## GLN2, Glutamine synthetase, chloroplastic in Zea mays

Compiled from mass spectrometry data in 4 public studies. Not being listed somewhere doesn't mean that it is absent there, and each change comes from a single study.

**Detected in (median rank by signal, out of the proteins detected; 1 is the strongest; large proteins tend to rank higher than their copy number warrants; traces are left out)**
• leaf	no. 450 of 1200 (1 study)
• callus	no. 950 of 1400 (1 study)
• root	no. 1900 of 5200 (1 study)

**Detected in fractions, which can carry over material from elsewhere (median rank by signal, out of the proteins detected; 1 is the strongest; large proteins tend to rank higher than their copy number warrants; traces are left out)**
• leaf, depleted of abundant proteins	no. 300 of 2100 (1 study)

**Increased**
• roots of greenhouse-grown maize plants inoculated with Andropogon virginicus soil rhizobiota; drought (40% field capacity) vs ambient moisture (80% field capacity), both with autoclaved inoculum: 2.2x (n=3)

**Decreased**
• RuBisCO-depleted leaf extracts of maize inbred B73; drought (10 days) vs well-watered, in inbred B73: 2.4x (n=3)